# Fto (Alpha-ketoglutarate-dependent dioxygenase FTO), Mus musculus

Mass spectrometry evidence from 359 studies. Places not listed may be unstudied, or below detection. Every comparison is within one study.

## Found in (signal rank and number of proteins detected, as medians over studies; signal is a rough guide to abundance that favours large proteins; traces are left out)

embryo head [#590 of 7400 (1 study)]
retinal progenitor cells [#780 of 4700 (1 study)]
neocortex [#860 of 5100 (1 study)]
fetal liver HSPCs [#800 of 3800 (1 study)]
B16-F10 cells [#1200 of 7400 (1 study)]
spinal cord neural stem cells [#1100 of 5400 (1 study)]
somites [#1400 of 7500 (1 study)]
nucleus accumbens [#1200 of 5400 (1 study)]
Hepa 1-6 cells [#1400 of 7800 (1 study)]
embryonic cerebral cortex [#1400 of 6200 (2 studies, 960 to 1800)]
preCFU-E bone marrow progenitors [#1200 of 4400 (1 study)]
neuroblastoma tumor [#1600 of 8200 (2 studies, 1500 to 1700)]
neural retina [#1400 of 6200 (2 studies, 1200 to 1500)]
anterior presomitic mesoderm [#1600 of 7500 (1 study)]
posterior presomitic mesoderm [#1600 of 7400 (1 study)]
preMegE bone marrow progenitors [#1200 of 4200 (1 study)]
nucleus pulposus [#1300 of 4300 (1 study)]
cortical neurons (Mus musculus with West Nile virus) [#1400 of 4800 (1 study)]
forebrain excitatory neurons [#1300 of 4700 (1 study)]
neural progenitor cells [#1400 of 4600 (2 studies, 1100 to 1600)]
spinal cord stem cell cultures [#1500 of 4900 (1 study)]
activated splenocytes [#1500 of 5000 (1 study)]
blood progenitor cells [#1900 of 8300 (1 study)]
spermatogonia [#1700 of 5900 (2 studies, 1500 to 1900)]
dentate gyrus granule cell layer [#1300 of 3700 (1 study)]
activated B cells [#2000 of 7800 (2 studies, 1800 to 2200)]
ML-1 cells [#1900 of 7000 (1 study)]
pluripotent stem cells [#1900 of 7000 (1 study)]
neural stem cells [#1800 of 6500 (2 studies, 1400 to 2300)]
naive CD4+ T cells [#1500 of 4200 (2 studies, 1300 to 1700)]
primary myoblasts [#1800 of 6000 (1 study)]
E0771 cells [#1800 of 6000 (1 study)]
head [#1800 of 5800 (1 study)]
lung fibroblasts [#2000 of 7100 (1 study)]
muscle stem cells [#1900 of 5900 (2 studies)]
podocytes [#2200 of 7400 (1 study)]
pre-B cells [#1400 of 3100 (1 study)]
IMG microglial cells [#2300 of 7700 (2 studies, 2100 to 2500)]
spermatocytes [#2200 of 7000 (1 study)]
thalamus [#2500 of 8800 (1 study)]
pancreatic epithelial cells [#2000 of 5400 (1 study)]
thymus [#2400 of 7800 (3 studies, 1500 to 2600)]
retina [#1800 of 4500 (10 studies, middle half 1400 to 2000)]
C2C12 myoblasts [#1100 of 1700 (1 study)]
immortalized bone marrow-derived macrophages [#1800 of 4400 (5 studies, 1700 to 3400)]
cerebellum [#2200 of 6300 (6 studies, 1400 to 2700)]
bone marrow pro/pre-B cells [#1800 of 4200 (1 study)]
C2C12 myotubes [#2000 of 5400 (2 studies, 1900 to 2200)]
cortical neurons [#2100 of 5500 (5 studies, 1400 to 2900)]
mammary tumor cells [#1500 of 2700 (1 study)]
embryo [#2100 of 5700 (1 study)]
NIH-3T3 cells [#2100 of 5300 (6 studies, 1700 to 3000)]
tenocytes [#2200 of 6200 (1 study)]
right atrium [#2100 of 5500 (1 study)]
left atrium [#2200 of 5500 (1 study)]
activated CD4+ T cells [#2000 of 4600 (2 studies, 2000 to 2100)]
olfactory bulb [#2200 of 5200 (2 studies, 2100 to 2200)]
Hoxb8-FL cells [#1500 of 2600 (1 study)]
prefrontal cortex [#2400 of 6200 (3 studies, 1800 to 2700)]
Th2 cells [#2500 of 7200 (2 studies, 1500 to 3600)]
muscle satellite cells [#1600 of 2700 (1 study)]
skeletal muscle [#2200 of 5100 (4 studies, 2000 to 4100)]
primary neurons [#3000 of 9200 (1 study)]
skin fibroblasts [#2300 of 5400 (1 study)]
C2C12 cells [#2500 of 6100 (2 studies, 1700 to 3200)]
embryonic fibroblasts [#2500 of 6400 (16 studies, middle half 2300 to 2800)]
fibroblasts [#2500 of 6400 (2 studies, 2300 to 2800)]
thoracic aorta [#2800 of 7900 (1 study)]
cardiac outflow tract [#2500 of 6200 (1 study)]
hippocampal CA pyramidal cell layer [#2000 of 3800 (1 study)]
glomeruli [#3200 of 9700 (1 study)]
hepatoma cells [#3000 of 8600 (1 study)]
mIMCD3 cells [#2400 of 5400 (1 study)]
induced regulatory T cells [#2000 of 3800 (1 study)]
lens [#1900 of 3200 (1 study)]
dentate gyrus [#2300 of 4700 (1 study)]
MutuDC cells [#2700 of 6400 (1 study)]
cerebral cortex [#2800 of 6800 (7 studies, 1600 to 3900)]
BV-2 cells [#2600 of 6200 (3 studies, 2200 to 4400)]
embryonic stem cells [#2400 of 5100 (22 studies, middle half 2100 to 2700)]
MIN6 cells [#3100 of 8300 (1 study)]
pancreatic islets [#3100 of 8400 (3 studies, 2700 to 5100)]
spleen B cells [#2600 of 5900 (2 studies)]
testis [#3200 of 8900 (2 studies, 3100 to 3400)]
CLU177 cells [#2200 of 4100 (1 study)]
BMA3.1A7 cells [#2600 of 5500 (1 study)]
ovary [#2900 of 6900 (2 studies, 2600 to 3200)]
diaphragm [#2800 of 6100 (1 study)]
GT1-7 cells [#2200 of 3700 (1 study)]
colon [#3200 of 8200 (4 studies, 1100 to 4600)]
CD8+ T cells [#3000 of 6800 (10 studies, middle half 2500 to 3400)]
LLC cells [#2700 of 5500 (1 study)]
hypothalamus [#2900 of 6300 (5 studies, 1900 to 4000)]
sublingual gland [#2200 of 3900 (1 study)]
bone marrow [#3200 of 7600 (2 studies, 2600 to 3800)]
heart [#2400 of 4500 (6 studies, 2300 to 2700)]
B cells [#3000 of 6800 (2 studies, 2600 to 3400)]
NCU10K cells [#2200 of 3600 (1 study)]
colon epithelial cells [#2900 of 6200 (2 studies, 2100 to 3600)]
hematopoietic progenitor cells [#3000 of 6600 (1 study)]
right ventricle [#2500 of 4900 (2 studies, 2000 to 3000)]
CD4+ T cells [#3100 of 7100 (7 studies, 2500 to 3600)]
lineage-negative bone marrow cells [#2300 of 4000 (1 study)]
intestine [#3200 of 7800 (2 studies, 2600 to 3900)]
brain [#2800 of 6000 (26 studies, middle half 2300 to 3400)]
CGR8 cells [#2800 of 6000 (1 study)]
T cells [#3000 of 6800 (2 studies, 2400 to 3700)]
quadriceps muscle [#2500 of 4700 (2 studies)]
submandibular gland [#2300 of 3900 (1 study)]
hepatocytes [#3200 of 7700 (2 studies, 2700 to 3800)]
MH22a cells [#3000 of 6300 (1 study)]
muscle [#2200 of 3500 (1 study)]
hippocampus [#3000 of 6300 (16 studies, middle half 2500 to 3800)]
lymph node T cells [#3200 of 7000 (1 study)]
Neuro-2a cells [#3200 of 7200 (2 studies, 2100 to 4400)]
bone marrow-derived macrophages [#3400 of 7800 (3 studies, 3300 to 3600)]
mini-oocytes [#3000 of 6000 (1 study)]
cortical cultures [#2500 of 4200 (1 study)]
γδT17 cells [#3000 of 6100 (1 study)]
kidney glomerulus [#3600 of 8800 (1 study)]
Ba/F3 cells [#2700 of 4900 (3 studies, 1900 to 3400)]
Paneth cells [#2600 of 4600 (1 study)]
hippocampal neurons [#3500 of 8000 (1 study)]
pancreas [#3400 of 7400 (2 studies, 3300 to 3500)]
astrocytes [#3300 of 6800 (2 studies, 2600 to 4000)]
microglia [#3100 of 6100 (8 studies, middle half 2900 to 3400)]
cortical cultures (Mus musculus with Human alphaherpesvirus 1) [#2600 of 4100 (1 study)]
B16 cells [#3000 of 5600 (1 study)]
NSC-34 cells [#3200 of 6300 (1 study)]
lung adenocarcinoma cells [#3000 of 5500 (1 study)]
lung [#3500 of 7100 (8 studies, middle half 2900 to 4000)]
brain endothelial cells [#3300 of 6400 (2 studies, 3000 to 3500)]
bEnd.3 cells [#3100 of 5600 (1 study)]
soleus muscle [#2900 of 4800 (1 study)]
cytotoxic T cells [#3400 of 6600 (5 studies, 3100 to 3500)]
liver endothelial cells [#2700 of 4100 (1 study)]
Paneth cells (Mus musculus with Salmonella enterica) [#2900 of 4600 (1 study)]
immortalized macrophages [#3000 of 4900 (1 study)]
stomach [#3800 of 8000 (2 studies, 3000 to 4600)]
striatum [#3600 of 7200 (4 studies, 2400 to 5100)]
RAW264.7 cells [#3300 of 5700 (2 studies, 3000 to 3600)]
mast cells [#3500 of 6600 (1 study)]
kidney medullary cells [#2800 of 4200 (1 study)]
lung tumor [#2900 of 4400 (1 study)]
spleen [#3700 of 7000 (10 studies, middle half 2400 to 4300)]
cortical GFP-negative cells [#3000 of 4700 (1 study)]
kidney [#3600 of 6800 (9 studies, middle half 3200 to 4000)]
spinal cord macrophages [#4000 of 8400 (1 study)]
subcutaneous white adipose tissue [#3700 of 6900 (2 studies, 3400 to 4000)]
marginal zone B cells [#3100 of 4900 (1 study)]
splenic marginal zone B cells [#3100 of 4900 (1 study)]
midbrain [#3200 of 5100 (1 study)]
cortex [#3400 of 5400 (2 studies, 2800 to 3900)]
liver [#3700 of 6400 (31 studies, middle half 3000 to 4100)]
calvarial osteoblasts [#3200 of 4800 (1 study)]
liver sinusoidal endothelial cells [#3800 of 6500 (1 study)]
bone marrow inflammatory monocytes [#3800 of 6700 (1 study)]
glomerulus [#3700 of 6200 (2 studies, 3500 to 3900)]
dorsal root ganglion [#4400 of 8800 (2 studies, 4400 to 4500)]
pancreatic cancer organoids [#3400 of 5100 (1 study)]
round spermatids [#4000 of 7000 (1 study)]
gastruloids [#3500 of 5000 (1 study)]
brown adipose tissue [#4100 of 7000 (2 studies, 3900 to 4300)]
J774A.1 cells [#3900 of 5900 (1 study)]
preosteoclasts [#3800 of 5600 (1 study)]
LM3 cells [#3900 of 5800 (1 study)]
N9 microglia [#4100 of 6300 (1 study)]
small intestine [#4000 of 6000 (2 studies, 3400 to 4700)]
mammary xenograft tumor (Homo sapiens with Mus musculus) [#4700 of 8100 (1 study)]
paw skin [#4400 of 6900 (2 studies, 4200 to 4500)]
peritoneal macrophages [#4300 of 6800 (1 study)]
small cell lung cancer cells [#4000 of 5700 (1 study)]
forearm bone [#4200 of 6400 (1 study)]
subcutaneous adipose tissue [#4900 of 8700 (1 study)]
visceral adipose tissue [#4900 of 8700 (1 study)]
femur [#4300 of 6200 (1 study)]
large intestine [#4700 of 7300 (1 study)]
gonadal white adipocytes [#4800 of 7600 (1 study)]
cultured microglia [#4700 of 7000 (1 study)]
pancreatic cancer cells [#4800 of 7100 (1 study)]
forebrain [#5100 of 7600 (1 study)]

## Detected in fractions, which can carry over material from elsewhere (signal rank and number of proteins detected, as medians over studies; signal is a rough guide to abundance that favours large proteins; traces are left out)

cerebral cortex, cytosol [#750 of 8200 (1 study)]
hippocampus, cytosol [#1000 of 7800 (1 study)]
mesothelial cells, cytosol [#1100 of 4200 (1 study)]
C2C12 cells, cytoplasm [#1400 of 6900 (1 study)]
embryonic stem cells, chromatin [#1700 of 7900 (1 study)]
brain microvessels, microvascular fragments [#2100 of 9100 (1 study)]
bone marrow, cytoplasm [#2100 of 7300 (1 study)]

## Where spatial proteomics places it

cytoplasm [liver]

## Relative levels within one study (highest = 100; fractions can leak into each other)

thymus 100, spleen 40
microglia 100, BV-2 cells 52, cultured microglia 32
cerebellum 100, cerebral cortex 57, hippocampus 50
bone marrow 100, brain 83, spleen 62, small intestine 57, down to heart 27
dorsal spinal cord 100, dorsal root ganglion 49, paw skin 48, sciatic nerve 26
fractions of neural stem cells: cytosol 100, whole 47, nucleus 6
cerebellum 100, tectum 57, olfactory bulb 46, frontal cortex 40, down to hippocampus 37

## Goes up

primary B cells from mouse lymph nodes, activated in culture; LPS + IL-4 stimulation vs naive: 2.5× (n=3)
primary B cells from mouse lymph nodes; activated vs naive: 2.2× (n=3)
B cells purified from lymph nodes of adult C57BL/6 mice; anti-IgM + anti-CD40 (40 h) vs naive: 1.7× (n=3)
B cells purified from lymph nodes of adult C57BL/6 mice; anti-IgM + anti-CD40 + IL-4 (40 h) vs naive: 1.7× (n=3)
B cells purified from lymph nodes of adult C57BL/6 mice; anti-IgM + IL-4 (40 h) vs naive: 2× (n=3)
mouse embryonic stem cell-derived gastruloids; 96 h vs 0 h: 1.5× (n=3)
mouse embryonic stem cell-derived gastruloids; 120 h vs 0 h: 1.9× (n=3)
kidney of 21-month-old male C57BL/6J mice; young plasma sEV injection vs PBS injection: 1.5× (n=4)
allograft tumors of mouse melanoma cells grown in C57BL/6 mice; Ndufs4 knockout vs non-targeting control: 2× (n=4)
oocyte-like cells (mini-oocytes) induced in culture from mouse embryonic stem cells vs fully grown oocytes collected from ovaries of mice; 4F mini-oocytes (day 21) vs in vivo fully grown oocytes: 2.5× (n=3)
oocyte-like cells (mini-oocytes) induced in culture from mouse embryonic stem cells vs fully grown oocytes collected from ovaries of mice; 8F mini-oocytes (day 21) vs in vivo fully grown oocytes: 2.7× (n=3)
sorted male germ cells from mouse testis; round spermatids vs late diplotene spermatocytes: 3.3× (n=3)

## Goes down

decellularized extracellular matrix of colon from mice; DSS colitis day 80 vs healthy: 4.3× (n=5)
mouse embryonic stem cells (E14TG2a) differentiated towards epiblast-like cells; 48 h of epiblast-like cell induction vs untreated: 1.7× (n=4)
mouse E14Tg2a embryonic stem cells; 2iL to serum/LIF for 1 day vs 2iL: 1.7× (n=3)
mouse E14Tg2a embryonic stem cells; 2iL to serum/LIF for 3 days vs 2iL: 1.7× (n=3)
ZFP143-FKBP knock-in E14 mouse embryonic stem cells; dTAG-V1 (24 h) vs DMSO: 2× (n=4)
immortalized bone-marrow-derived macrophages from mice; Pam3CSK4 (100 ng/mL, 6 h) vs untreated: 1.9× (n=3)
immortalized bone-marrow-derived macrophages from mice; extracellular Kdo2-lipid A (1 ng/mL, 24 h) vs untreated: 1.8× (n=3)
immortalized bone-marrow-derived macrophages from mice; Pam3CSK4 priming then transfected Kdo2-lipid A vs untreated: 1.7× (n=3)
immortalized bone-marrow-derived macrophages from mice; Pam3CSK4 priming then transfected lipid IVa vs untreated: 1.7× (n=3)
mini-gut organoids grown from mouse Lgr5+ intestinal stem cells in Matrigel; differentiated enterocyte-like state (Wnt inhibition with IWP-2) vs crypt-like state (Wnt stimulation with CHIR99021): 2.4× (n=3)
mini-gut organoids grown in Matrigel from mouse Lgr5+ intestinal stem cells; differentiated (Wnt inhibition, IWP-2) vs crypt-like (Wnt stimulation, CHIR99021): 2.2× (n=3)
J774.2 mouse macrophage cells; Mycobacterium tuberculosis infection (MOI 5, 24 h) vs uninfected: 1.9× (n=3)
kidney of C57BL/6J mice; 4 weeks vs 1 week of age: 1.8× (n=10)
liver of C57BL/6J mice; 4 weeks vs 1 week of age: 1.7× (n=10)
macrophages differentiated in culture from mouse Hoxb8 progenitors with M-CSF; LPS (100 ng/ml, 24 h) vs untrained: 1.6× (n=4)
macrophages differentiated in culture from mouse Hoxb8 progenitors with M-CSF; poly(I:C) (10 µg/ml, 24 h) vs untrained: 2.2× (n=4)
oocytes isolated from mouse ovaries; postnatal day 10 vs day 5: quantified only in P5 (n=6)
RAW264.7-Dox-Cas9 mouse macrophage cells with Cas9 induced by doxycycline; LPS vs untreated, in ROSA control knockout cells: 1.7× (n=3)
sorted male germ cells from mouse testis; zygotene vs leptotene spermatocytes: 1.6× (n=3)
sorted male germ cells from mouse testis; early diplotene vs late pachytene spermatocytes: 2.6× (n=3)

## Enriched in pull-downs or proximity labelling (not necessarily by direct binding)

anti-HA pull-downs from mouse B3 pre-B cells; HA-IKZF1 wild-type pull-down vs control cells pull-down: 12× (n=3)
streptavidin pull-downs of EdU-labelled DNA-bound proteins from murine polyomavirus-infected C57 mouse embryonic fibroblasts; EdU pulse vs DMSO control, harvested immediately: quantified only in Pulse EdU (n=5)

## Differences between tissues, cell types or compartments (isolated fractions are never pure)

Mus musculus; cerebellum vs frontal cortex: 2.3× higher (n=8)
Mus musculus; dentate gyrus granule cells vs CA pyramidal cells: 2× higher (n=2)
Mus musculus; dorsal spinal cord vs dorsal root ganglia: 2.1× higher (n=6)
Mus musculus; kidney vs brain: 1.8× lower (n=2)
Mus musculus; liver vs brain: 1.5× lower (n=2)
mouse neural stem cells; nucleus vs whole cell input: 7.8× lower (n=4)
mouse neural stem cells; nucleus vs cytosol: 17× lower (n=4)
Mus musculus; outer nuclear layer vs photoreceptor segments, in control mice: 5.2× higher (n=6)
Mus musculus; thymus vs spleen: 2.1× higher (n=3)

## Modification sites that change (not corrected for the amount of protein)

S226 phosphorylation (Q8BGW1): ULK1/ULK2 double knockout mouse embryonic fibroblasts; human ULK1 re-expression vs vector control, both starved in HBSS: 9.9× higher (n=5)
S243 phosphorylation (Q8BGW1): mouse 3T3-L1 adipocytes differentiated in culture; antimycin A vs untreated, both insulin-stimulated: 2.6× lower (n=4)